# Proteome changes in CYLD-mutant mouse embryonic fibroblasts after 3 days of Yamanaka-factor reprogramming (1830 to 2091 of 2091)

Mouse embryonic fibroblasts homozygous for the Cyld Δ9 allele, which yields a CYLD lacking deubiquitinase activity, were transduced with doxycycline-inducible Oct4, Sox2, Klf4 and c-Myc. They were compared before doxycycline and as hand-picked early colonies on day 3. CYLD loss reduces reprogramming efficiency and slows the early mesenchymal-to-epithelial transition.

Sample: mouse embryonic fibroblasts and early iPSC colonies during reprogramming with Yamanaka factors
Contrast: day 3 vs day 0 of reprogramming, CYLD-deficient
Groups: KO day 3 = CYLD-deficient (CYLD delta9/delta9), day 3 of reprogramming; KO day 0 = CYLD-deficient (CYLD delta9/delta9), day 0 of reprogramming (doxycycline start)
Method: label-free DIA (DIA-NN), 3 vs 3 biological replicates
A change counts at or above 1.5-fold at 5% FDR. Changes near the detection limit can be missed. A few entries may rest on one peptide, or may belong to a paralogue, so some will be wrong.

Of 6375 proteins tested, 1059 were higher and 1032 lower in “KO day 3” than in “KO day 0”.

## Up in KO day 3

| Gene name | Protein name | Fold | Consistent replicates | q |
| --- | --- | --- | --- | --- |
| Pgam1 | Phosphoglycerate mutase 1 | 1.6x | 3/3 | 0.0003 |
| Vta1 | Vacuolar protein sorting-associated protein VTA1 homolog | 1.6x | 3/3 | 0.009 |
| Lyrm4 | LYR motif-containing protein 4 | 1.6x | 3/3 | 0.001 |
| Chmp1b2 | Charged multivesicular body protein 1B2 | 1.6x | 3/3 | 0.04 |
| Rhot2 | Mitochondrial Rho GTPase 2 | 1.6x | 3/3 | 0.0006 |
| Cd9 | CD9 antigen | 1.6x | 3/3 | 0.0008 |
| Dars2 | Aspartate--tRNA ligase, mitochondrial | 1.6x | 3/3 | 0.005 |
| Prmt9 | Protein arginine N-methyltransferase 9 | 1.6x | 3/3 | 0.02 |
| Atg7 | Ubiquitin-like modifier-activating enzyme ATG7 | 1.6x | 3/3 | 0.01 |
| Tmem65 | Transmembrane protein 65 | 1.6x | 3/3 | 0.0007 |
| Cct6b | T-complex protein 1 subunit zeta-2 | 1.6x | 3/3 | 0.0006 |
| Mrpl30 | Large ribosomal subunit protein uL30m | 1.6x | 3/3 | 0.006 |
| Nherf1 | Na(+)/H(+) exchange regulatory cofactor NHE-RF1 | 1.6x | 3/3 | 0.002 |
| Hprt1 | Hypoxanthine-guanine phosphoribosyltransferase | 1.6x | 3/3 | 0.001 |
| Tubb2b | Tubulin beta-2B chain | 1.6x | 3/3 | 0.005 |
| 2310061I04Rik | RIKEN cDNA 2310061I04 gene | 1.6x | 3/3 | 0.03 |
| Ppm1f | Protein phosphatase 1F | 1.6x | 3/3 | 0.05 |
| Nln | Neurolysin, mitochondrial | 1.6x | 3/3 | 0.0005 |
| Exosc7 | Exosome complex exonuclease RRP42 | 1.6x | 3/3 | 0.005 |
| Me2 | NAD-dependent malic enzyme, mitochondrial | 1.6x | 3/3 | 0.001 |
| Rela | Transcription factor p65 | 1.6x | 3/3 | 0.002 |
| Msh6 | DNA mismatch repair protein Msh6 | 1.6x | 3/3 | 0.02 |
| Map3k20 | Mitogen-activated protein kinase kinase kinase 20 | 1.6x | 3/3 | 0.002 |
| Cct7 | T-complex protein 1 subunit eta | 1.6x | 3/3 | 0.0003 |
| Abcf3 | ATP-binding cassette sub-family F member 3 | 1.6x | 3/3 | 0.005 |
| Vipas39 | Spermatogenesis-defective protein 39 homolog | 1.6x | 3/3 | 0.05 |
| Mrps18c | Small ribosomal subunit protein bS18m | 1.6x | 3/3 | 0.02 |
| Mphosph10 | U3 small nucleolar ribonucleoprotein protein MPP10 | 1.6x | 3/3 | 0.0007 |
| Ccdc71 | Coiled-coil domain-containing protein 71 | 1.6x | 3/3 | 0.003 |
| Trappc2l | Trafficking protein particle complex subunit 2-like protein | 1.6x | 3/3 | 0.03 |
| Gnl3l | Guanine nucleotide-binding protein-like 3-like protein | 1.6x | 3/3 | 0.002 |
| Ptcd1 | Pentatricopeptide repeat-containing protein 1, mitochondrial | 1.6x | 3/3 | 0.002 |
| Rbis | Ribosomal biogenesis factor | 1.6x | 3/3 | 0.01 |
| Polr1f | DNA-directed RNA polymerase I subunit RPA43 | 1.6x | 3/3 | 0.0006 |
| Arf3/Arf1/Arf2 | ADP-ribosylation factor 3 | 1.6x | 3/3 | 0.02 |
| Slc7a1 | High affinity cationic amino acid transporter 1 | 1.6x | 3/3 | 0.0008 |
| Mybbp1a | Myb-binding protein 1A | 1.6x | 3/3 | 0.0002 |
| Rnh1 | Ribonuclease inhibitor | 1.6x | 3/3 | 0.0003 |
| Pygb | Glycogen phosphorylase, brain form | 1.6x | 3/3 | 0.0004 |
| Rfc5 | Replication factor C subunit 5 | 1.5x | 3/3 | 0.002 |
| Slc38a4 | Sodium-coupled neutral amino acid transporter 4 | 1.5x | 3/3 | 0.01 |
| Ptprf | Receptor-type tyrosine-protein phosphatase F | 1.5x | 3/3 | 0.005 |
| Cryz | Quinone oxidoreductase | 1.5x | 3/3 | 0.005 |
| Ogfod1 | Prolyl 3-hydroxylase OGFOD1 | 1.5x | 3/3 | 0.03 |
| Mcm2 | DNA replication licensing factor MCM2 | 1.5x | 3/3 | 0.005 |
| Pafah1b2 | Platelet-activating factor acetylhydrolase IB subunit alpha2 | 1.5x | 3/3 | 0.03 |
| Acot13 | Acyl-coenzyme A thioesterase 13 | 1.5x | 3/3 | 0.004 |
| Eprs1 | Bifunctional glutamate/proline--tRNA ligase | 1.5x | 3/3 | 0.0003 |
| Gpi | Glucose-6-phosphate isomerase | 1.5x | 3/3 | 0.0009 |
| Crlf3 | Cytokine receptor-like factor 3 | 1.5x | 3/3 | 0.001 |
| Ctps1 | CTP synthase 1 | 1.5x | 3/3 | 0.0005 |
| Pelp1 | Proline-, glutamic acid- and leucine-rich protein 1 | 1.5x | 3/3 | 0.0007 |
| Nepro | Nucleolus and neural progenitor protein | 1.5x | 3/3 | 0.002 |
| Aars1 | Alanine--tRNA ligase, cytoplasmic | 1.5x | 3/3 | 0.0002 |
| Gmps | GMP synthase [glutamine-hydrolyzing] | 1.5x | 3/3 | 0.007 |
| Ptges2 | Prostaglandin E synthase 2 | 1.5x | 3/3 | 0.001 |
| Nxn | Nucleoredoxin | 1.5x | 3/3 | 0.002 |
| Znf622 | Cytoplasmic 60S subunit biogenesis factor ZNF622 | 1.5x | 3/3 | 0.0008 |
| Pros1 | Vitamin K-dependent protein S | 1.5x | 3/3 | 0.002 |
| Haus4 | HAUS augmin-like complex subunit 4 | 1.5x | 3/3 | 0.03 |
| Hmg20b | SWI/SNF-related matrix-associated actin-dependent regulator of chromatin subfamily E member 1-related | 1.5x | 3/3 | 0.009 |
| Ahcy | Adenosylhomocysteinase | 1.5x | 3/3 | 0.002 |
| Cdkn2a | Tumor suppressor ARF | 1.5x | 3/3 | 0.01 |
| Mcm10 | Protein MCM10 homolog | 1.5x | 3/3 | 0.02 |
| Tpst2 | Protein-tyrosine sulfotransferase 2 | 1.5x | 3/3 | 0.0006 |
| Coq5 | 2-methoxy-6-polyprenyl-1,4-benzoquinol methylase, mitochondrial | 1.5x | 3/3 | 0.001 |
| Mrpl28 | Large ribosomal subunit protein bL28m | 1.5x | 3/3 | 0.02 |
| Eif2b3 | Eukaryotic translation initiation factor 2B, subunit 3 | 1.5x | 3/3 | 0.005 |
| Nifk | MKI67 FHA domain-interacting nucleolar phosphoprotein | 1.5x | 3/3 | 0.0003 |
| Vps29 | Vacuolar protein sorting-associated protein 29 | 1.5x | 3/3 | 0.002 |
| Ca13 | Carbonic anhydrase 13 | 1.5x | 3/3 | 0.003 |
| Dennd4c | DENN domain-containing protein 4C | 1.5x | 3/3 | 0.008 |
| Dap3 | Small ribosomal subunit protein mS29 | 1.5x | 3/3 | 0.0009 |
| Mrpl19 | Large ribosomal subunit protein bL19m | 1.5x | 3/3 | 0.01 |
| Get4 | Golgi to ER traffic protein 4 homolog | 1.5x | 3/3 | 0.003 |
| Agpat4 | 1-acyl-sn-glycerol-3-phosphate acyltransferase delta | 1.5x | 3/3 | 0.0003 |
| Cct2 | T-complex protein 1 subunit beta | 1.5x | 3/3 | 0.0002 |
| Znf706 | Zinc finger protein 706 | 1.5x | 3/3 | 0.04 |
| Ipo11 | Importin-11 | 1.5x | 3/3 | 0.008 |
| Gsr | Glutathione reductase, mitochondrial | 1.5x | 3/3 | 0.003 |
| Polr1a | DNA-directed RNA polymerase I subunit RPA1 | 1.5x | 3/3 | 0.0008 |
| Lypla1 | Acyl-protein thioesterase 1 | 1.5x | 3/3 | 0.006 |
| Cul2 | Cullin-2 | 1.5x | 3/3 | 0.0007 |
| Txn2 | Thioredoxin, mitochondrial | 1.5x | 3/3 | 0.002 |
| Nudcd1 | NudC domain-containing protein 1 | 1.5x | 3/3 | 0.002 |
| Nkiras2 | NF-kappa-B inhibitor-interacting Ras-like protein 2 | 1.5x | 3/3 | 0.004 |
| Tbrg1 | Transforming growth factor beta regulator 1 | 1.5x | 3/3 | 0.009 |
| Fnta | Protein farnesyltransferase/geranylgeranyltransferase type-1 subunit alpha | 1.5x | 3/3 | 0.01 |
| Rere | Arginine-glutamic acid dipeptide repeats protein | 1.5x | 3/3 | 0.02 |
| Vps26b | Vacuolar protein sorting-associated protein 26B | 1.5x | 3/3 | 0.006 |
| Ppp2r5b | Serine/threonine-protein phosphatase 2A 56 kDa regulatory subunit beta isoform | 1.5x | 3/3 | 0.006 |
| Tinf2 | TERF1-interacting nuclear factor 2 | 1.5x | 3/3 | 0.02 |
| Uhrf2/Uhrf1 | E3 ubiquitin-protein ligase UHRF2 | 1.5x | 3/3 | 0.003 |
| Fbxo3 | F-box only protein 3 | 1.5x | 3/3 | 0.05 |
| Smim26 | Gene model 561, (NCBI) | 1.5x | 3/3 | 0.007 |
| Snx27 | Sorting nexin-27 | 1.5x | 3/3 | 0.002 |
| Gnptab | N-acetylglucosamine-1-phosphotransferase subunits alpha/beta | 1.5x | 3/3 | 0.006 |
| Adcy3 | Adenylate cyclase type 3 | 1.5x | 3/3 | 0.05 |
| Esf1 | ESF1 homolog | 1.5x | 3/3 | 0.002 |
| Tmem11 | Transmembrane protein 11, mitochondrial | 1.5x | 3/3 | 0.009 |
| Nid2 | Nidogen-2 | 1.5x | 3/3 | 0.003 |
| Clstn3 | Calsyntenin-3 | 1.5x | 3/3 | 0.05 |
| Ttll12 | Tubulin--tyrosine ligase-like protein 12 | 1.5x | 3/3 | 0.0009 |
| Qrsl1 | Glutamyl-tRNA(Gln) amidotransferase subunit A, mitochondrial | 1.5x | 3/3 | 0.007 |
| Ssbp1 | Single-stranded DNA-binding protein, mitochondrial | 1.5x | 3/3 | 0.03 |
| Uck2 | Uridine-cytidine kinase 2 | 1.5x | 3/3 | 0.04 |
| Rsl24d1 | Probable ribosome biogenesis protein RLP24 | 1.5x | 3/3 | 0.002 |
| Golm1 | Golgi membrane protein 1 | 1.5x | 3/3 | 0.009 |
| Jade3 | Protein Jade-3 | 1.5x | 3/3 | 0.007 |
| Gemin8 | Gem-associated protein 8 | 1.5x | 3/3 | 0.01 |
| Ddx47 | Probable ATP-dependent RNA helicase DDX47 | 1.5x | 3/3 | 0.0007 |
| Mrps22 | Small ribosomal subunit protein mS22 | 1.5x | 3/3 | 0.0003 |
| Gpx4 | Phospholipid hydroperoxide glutathione peroxidase GPX4 | 1.5x | 3/3 | 0.005 |
| Prpsap2/Prpsap1 | Phosphoribosyl pyrophosphate synthase-associated protein 2 | 1.5x | 3/3 | 0.002 |
| Acaa2 | 3-ketoacyl-CoA thiolase, mitochondrial | 1.5x | 3/3 | 0.001 |
| Znf48 | Zinc finger protein 48 | 1.5x | 3/3 | 0.009 |
| Abcb1b | ATP-dependent translocase ABCB1 | 1.5x | 3/3 | 0.001 |
| Ccdc51 | Mitochondrial potassium channel | 1.5x | 3/3 | 0.001 |
| Inpp5f | Phosphatidylinositide phosphatase SAC2 | 1.5x | 3/3 | 0.03 |
| Gtf3c2 | General transcription factor 3C polypeptide 2 | 1.5x | 3/3 | 0.004 |
| Sumo2/Sumo3 | Small ubiquitin-related modifier 2 | 1.5x | 3/3 | 0.01 |
| Gmppa | Mannose-1-phosphate guanylyltransferase regulatory subunit alpha | 1.5x | 3/3 | 0.01 |
| Kif1b | Kinesin-like protein KIF1B | 1.5x | 3/3 | 0.01 |
| Dpysl2 | Dihydropyrimidinase-related protein 2 | 1.5x | 3/3 | 0.002 |
| Pdss2 | All trans-polyprenyl-diphosphate synthase PDSS2 | 1.5x | 3/3 | 0.03 |

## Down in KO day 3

| Gene | Description | Fold | Consistent replicates | q |
| --- | --- | --- | --- | --- |
| Psen1 | Presenilin-1 | 1.6x | 3/3 | 0.008 |
| Rab7a | Ras-related protein Rab-7a | 1.6x | 3/3 | 0.0007 |
| Rbfox2 | RNA binding protein fox-1 homolog 2 | 1.6x | 3/3 | 0.0003 |
| Ptprg | Receptor-type tyrosine-protein phosphatase gamma | 1.6x | 3/3 | 0.003 |
| Spin1 | Spindlin-1 | 1.6x | 3/3 | 0.006 |
| Ralbp1 | RalA-binding protein 1 | 1.6x | 3/3 | 0.001 |
| Erp44 | Endoplasmic reticulum resident protein 44 | 1.6x | 3/3 | 0.002 |
| Tnrc6b | Trinucleotide repeat-containing gene 6B protein | 1.6x | 3/3 | 0.003 |
| Mbnl2/Mbnl1 | Muscleblind-like protein 2 | 1.6x | 3/3 | 0.001 |
| Zfyve27 | Protrudin | 1.6x | 3/3 | 0.008 |
| Arhgef17 | Rho guanine nucleotide exchange factor 17 | 1.6x | 3/3 | 0.0007 |
| Pcm1 | Pericentriolar material 1 protein | 1.6x | 3/3 | 0.002 |
| Slc16a3 | Monocarboxylate transporter 4 | 1.6x | 3/3 | 0.002 |
| Nsdhl | Sterol-4-alpha-carboxylate 3-dehydrogenase, decarboxylating | 1.6x | 3/3 | 0.004 |
| Rps28 | Small ribosomal subunit protein eS28 | 1.6x | 3/3 | 0.007 |
| Plscr3 | Phospholipid scramblase 3 | 1.6x | 3/3 | 0.004 |
| Phf21a | PHD finger protein 21A | 1.6x | 3/3 | 0.05 |
| Rbmx2 | RNA-binding motif protein, X-linked 2 | 1.6x | 3/3 | 0.004 |
| Rab23 | Ras-related protein Rab-23 | 1.6x | 3/3 | 0.04 |
| Tom1 | Target of Myb1 membrane trafficking protein | 1.6x | 3/3 | 0.007 |
| Dguok | Deoxyguanosine kinase, mitochondrial | 1.6x | 2/2 | 0.05 |
| Ndufa7 | NADH dehydrogenase [ubiquinone] 1 alpha subcomplex subunit 7 | 1.6x | 3/3 | 0.001 |
| Pomt1 | Protein O-mannosyl-transferase 1 | 1.6x | 3/3 | 0.02 |
| Csrp1 | Cysteine and glycine-rich protein 1 | 1.6x | 3/3 | 0.003 |
| Cbx1 | Chromobox protein homolog 1 | 1.6x | 3/3 | 0.001 |
| Eif4e2 | Eukaryotic translation initiation factor 4E type 2 | 1.6x | 3/3 | 0.03 |
| Srcap | Snf2-related CREBBP activator protein | 1.6x | 3/3 | 0.001 |
| Cdk13 | Cyclin-dependent kinase 13 | 1.6x | 3/3 | 0.0006 |
| Lpar1 | Lysophosphatidic acid receptor 1 | 1.6x | 3/3 | 0.001 |
| Igf2r | Cation-independent mannose-6-phosphate receptor | 1.6x | 3/3 | 0.0003 |
| Txndc15 | Thioredoxin domain-containing protein 15 | 1.6x | 3/3 | 0.002 |
| Serpinb9b | R86 | 1.6x | 3/3 | 0.0009 |
| Dnajb11 | DnaJ homolog subfamily B member 11 | 1.6x | 3/3 | 0.0005 |
| Rab13 | Ras-related protein Rab-13 | 1.6x | 3/3 | 0.02 |
| Tnrc6a | Trinucleotide repeat-containing gene 6A protein | 1.6x | 3/3 | 0.009 |
| Eea1 | Early endosome antigen 1 | 1.6x | 3/3 | 0.0009 |
| Snx15 | Sorting nexin-15 | 1.6x | 2/2 | 0.05 |
| Derl1 | Derlin-1 | 1.6x | 3/3 | 0.002 |
| Lrrfip2 | Leucine-rich repeat flightless-interacting protein 2 | 1.6x | 3/3 | 0.004 |
| Rab21 | Ras-related protein Rab-21 | 1.6x | 3/3 | 0.001 |
| Tmed3 | Transmembrane emp24 domain-containing protein 3 | 1.6x | 3/3 | 0.02 |
| Camlg | Guided entry of tail-anchored proteins factor CAMLG | 1.5x | 3/3 | 0.002 |
| Prc1 | Protein regulator of cytokinesis 1 | 1.5x | 3/3 | 0.02 |
| Lrrc8d | Volume-regulated anion channel subunit LRRC8D | 1.5x | 3/3 | 0.003 |
| Dek | Protein DEK | 1.5x | 3/3 | 0.02 |
| Bdp1 | Transcription factor TFIIIB component B'' homolog | 1.5x | 3/3 | 0.004 |
| Dnajb5/Dnajb4 | DnaJ homolog subfamily B member 5 | 1.5x | 3/3 | 0.0008 |
| Cpd | Carboxypeptidase D | 1.5x | 3/3 | 0.003 |
| Hsp90b1 | Endoplasmin | 1.5x | 3/3 | 0.001 |
| Chchd7 | Coiled-coil-helix-coiled-coil-helix domain-containing protein 7 | 1.5x | 3/3 | 0.0009 |
| Tbl1x | F-box-like/WD repeat-containing protein TBL1X | 1.5x | 3/3 | 0.002 |
| Dock7 | Dedicator of cytokinesis protein 7 | 1.5x | 3/3 | 0.0003 |
| Arl6ip4 | ADP-ribosylation factor-like protein 6-interacting protein 4 | 1.5x | 3/3 | 0.02 |
| Q91WE4 | UPF0729 protein C18orf32 homolog | 1.5x | 3/3 | 0.003 |
| Vdac3 | Non-selective voltage-gated ion channel VDAC3 | 1.5x | 3/3 | 0.001 |
| Fkbp14 | Peptidyl-prolyl cis-trans isomerase FKBP14 | 1.5x | 3/3 | 0.007 |
| Eloa | Elongin-A | 1.5x | 3/3 | 0.0007 |
| Neo1 | Neogenin | 1.5x | 3/3 | 0.003 |
| Ociad1 | OCIA domain-containing protein 1 | 1.5x | 3/3 | 0.0003 |
| Scarb1 | Scavenger receptor class B member 1 | 1.5x | 3/3 | 0.01 |
| Sephs1 | Selenide, water dikinase 1 | 1.5x | 3/3 | 0.04 |
| Ilvbl | 2-hydroxyacyl-CoA lyase 2 | 1.5x | 3/3 | 0.003 |
| S100a10 | Protein S100-A10 | 1.5x | 3/3 | 0.006 |
| Srsf9 | Serine/arginine-rich splicing factor 9 | 1.5x | 3/3 | 0.0006 |
| Gorasp1/Gorasp2 | Golgi reassembly-stacking protein 1 | 1.5x | 3/3 | 0.0007 |
| Fundc2 | FUN14 domain-containing protein 2 | 1.5x | 3/3 | 0.006 |
| P4ha1 | Prolyl 4-hydroxylase subunit alpha-1 | 1.5x | 3/3 | 0.01 |
| Mtco1 | Cytochrome c oxidase subunit 1 | 1.5x | 3/3 | 0.03 |
| Ndufb11 | NADH dehydrogenase [ubiquinone] 1 beta subcomplex subunit 11, mitochondrial | 1.5x | 3/3 | 0.001 |
| Mtnd4 | NADH-ubiquinone oxidoreductase chain 4 | 1.5x | 3/3 | 0.002 |
| Lhx5/Lhx1 | LIM/homeobox protein Lhx5 | 1.5x | 3/3 | 0.05 |
| Tmem43 | Transmembrane protein 43 | 1.5x | 3/3 | 0.001 |
| Tox2 | TOX high mobility group box family member 2 | 1.5x | 3/3 | 0.004 |
| Rnf31 | E3 ubiquitin-protein ligase RNF31 | 1.5x | 3/3 | 0.03 |
| Zc3h4 | Zinc finger CCCH domain-containing protein 4 | 1.5x | 3/3 | 0.005 |
| Kdsr | 3-ketodihydrosphingosine reductase | 1.5x | 3/3 | 0.002 |
| Leprot | Leptin receptor gene-related protein | 1.5x | 3/3 | 0.003 |
| Rer1 | Protein RER1 | 1.5x | 3/3 | 0.0007 |
| Chchd6 | MICOS complex subunit Mic25 | 1.5x | 3/3 | 0.01 |
| Cgnl1 | Cingulin-like protein 1 | 1.5x | 3/3 | 0.01 |
| Extl3 | Exostosin-like 3 | 1.5x | 3/3 | 0.008 |
| Notch2 | Neurogenic locus notch homolog protein 2 | 1.5x | 3/3 | 0.004 |
| Pdlim7 | PDZ and LIM domain protein 7 | 1.5x | 3/3 | 0.002 |
| Slc25a19 | Mitochondrial thiamine pyrophosphate carrier | 1.5x | 3/3 | 0.02 |
| Bod1l | Biorientation of chromosomes in cell division protein 1-like 1 | 1.5x | 3/3 | 0.002 |
| Tmem192 | Transmembrane protein 192 | 1.5x | 3/3 | 0.02 |
| Anxa3 | Annexin A3 | 1.5x | 3/3 | 0.003 |
| Hnrnpd | Heterogeneous nuclear ribonucleoprotein D0 | 1.5x | 3/3 | 0.0003 |
| Ndufb5 | NADH dehydrogenase [ubiquinone] 1 beta subcomplex subunit 5, mitochondrial | 1.5x | 3/3 | 0.002 |
| Cyp20a1 | Cytochrome P450 20A1 | 1.5x | 3/3 | 0.008 |
| Gbf1 | Golgi-specific brefeldin A-resistance guanine nucleotide exchange factor 1 | 1.5x | 3/3 | 0.0006 |
| Akap9 | A-kinase anchor protein 9 | 1.5x | 3/3 | 0.003 |
| Pex13 | Peroxisomal membrane protein PEX13 | 1.5x | 3/3 | 0.01 |
| Armcx2 | Armadillo repeat-containing X-linked protein 2 | 1.5x | 3/3 | 0.02 |
| Sumf1 | Formylglycine-generating enzyme | 1.5x | 3/3 | 0.001 |
| Gosr2 | Golgi SNAP receptor complex member 2 | 1.5x | 3/3 | 0.004 |
| Stx4 | Syntaxin-4 | 1.5x | 3/3 | 0.0008 |
| Lemd2 | LEM domain-containing protein 2 | 1.5x | 3/3 | 0.008 |
| Dctn1 | Dynactin subunit 1 | 1.5x | 3/3 | 0.0005 |
| Msra | Mitochondrial peptide methionine sulfoxide reductase | 1.5x | 3/3 | 0.007 |
| Ephb3/Ephb4/Ephb2/… | Ephrin type-B receptor 3 | 1.5x | 3/3 | 0.002 |
| Lgals8 | Galectin-8 | 1.5x | 3/3 | 0.006 |
| Phf8 | Histone lysine demethylase PHF8 | 1.5x | 3/3 | 0.04 |
| Pld3 | 5'-3' exonuclease PLD3 | 1.5x | 3/3 | 0.02 |
| Strn3 | Striatin-3 | 1.5x | 3/3 | 0.004 |
| Prkdc | DNA-dependent protein kinase catalytic subunit | 1.5x | 3/3 | 0.003 |
| Mdc1 | Mediator of DNA damage checkpoint protein 1 | 1.5x | 3/3 | 0.01 |
| Cnot2 | CCR4-NOT transcription complex subunit 2 | 1.5x | 3/3 | 0.005 |
| Siae | Sialate O-acetylesterase | 1.5x | 3/3 | 0.03 |
| Slc19a2 | Thiamine transporter 1 | 1.5x | 3/3 | 0.006 |
| B4galt3 | Beta-1,4-galactosyltransferase 3 | 1.5x | 3/3 | 0.05 |
| Rprd1b | Regulation of nuclear pre-mRNA domain-containing protein 1B | 1.5x | 3/3 | 0.01 |
| Antxr1 | Anthrax toxin receptor 1 | 1.5x | 3/3 | 0.02 |
| Bcap31 | B-cell receptor-associated protein 31 | 1.5x | 3/3 | 0.001 |
| Cant1 | Soluble calcium-activated nucleotidase 1 | 1.5x | 3/3 | 0.04 |
| Vti1b | Vesicle transport through interaction with t-SNAREs homolog 1B | 1.5x | 3/3 | 0.002 |
| Htatsf1 | 17S U2 SnRNP complex component HTATSF1 | 1.5x | 3/3 | 0.004 |
| Rftn1 | Raftlin | 1.5x | 3/3 | 0.01 |
| Tmem41b | Transmembrane protein 41B | 1.5x | 3/3 | 0.001 |
| Capza1 | F-actin-capping protein subunit alpha-1 | 1.5x | 3/3 | 0.0007 |
| Zfpl1 | Zinc finger protein-like 1 | 1.5x | 3/3 | 0.03 |
| Uba52 | Ubiquitin-ribosomal protein eL40 fusion protein | 1.5x | 3/3 | 0.001 |
| Fbxo38 | F-box only protein 38 | 1.5x | 3/3 | 0.02 |
| Fzd7 | Frizzled-7 | 1.5x | 3/3 | 0.04 |
| Mvb12a | Multivesicular body subunit 12A | 1.5x | 3/3 | 0.02 |
| Tspan31 | Tetraspanin-31 | 1.5x | 3/3 | 0.009 |
| Osbpl6/Osbpl3 | Oxysterol-binding protein-related protein 6 | 1.5x | 3/3 | 0.05 |
| Akr1b7 | Aldo-keto reductase family 1 member B7 | 1.5x | 3/3 | 0.003 |
| Rock2 | Rho-associated protein kinase 2 | 1.5x | 3/3 | 0.0005 |
| Bace1 | Beta-secretase 1 | 1.5x | 3/3 | 0.02 |
| Emc6 | ER membrane protein complex subunit 6 | 1.5x | 3/3 | 0.005 |
| Pvr | Poliovirus receptor | 1.5x | 3/3 | 0.002 |
| Tmx1 | Thioredoxin-related transmembrane protein 1 | 1.5x | 3/3 | 0.0003 |
| Sfswap | Splicing factor, suppressor of white-apricot homolog | 1.5x | 3/3 | 0.003 |
| Irf2bpl | Probable E3 ubiquitin-protein ligase IRF2BPL | 1.5x | 3/3 | 0.002 |
| Ap1m1 | AP-1 complex subunit mu-1 | 1.5x | 3/3 | 0.0007 |
| Adgrl2 | Adhesion G protein-coupled receptor L2 | 1.5x | 3/3 | 0.01 |